# Zea mays LOC100278292 – Photosynthetic NDH subunit of subcomplex B 2 chloroplastic [A0A804RB13]

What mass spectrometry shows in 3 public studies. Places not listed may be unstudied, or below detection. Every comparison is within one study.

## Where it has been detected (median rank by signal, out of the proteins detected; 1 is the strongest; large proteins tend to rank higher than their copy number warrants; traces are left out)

- leaf  rank 540 of 1500 (3 studies, 140 to 920)

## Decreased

- PEG osmotic stress vs control in tolerant line, in leaves of popcorn maize seedlings of the osmotic-tolerant inbred line 1824-2: quantified only in Tolerant control (n=3)
- PEG osmotic stress vs control in sensitive line, in leaves of popcorn maize seedlings of the osmotic-sensitive inbred line 1877-3: quantified only in Sensitive control (n=3)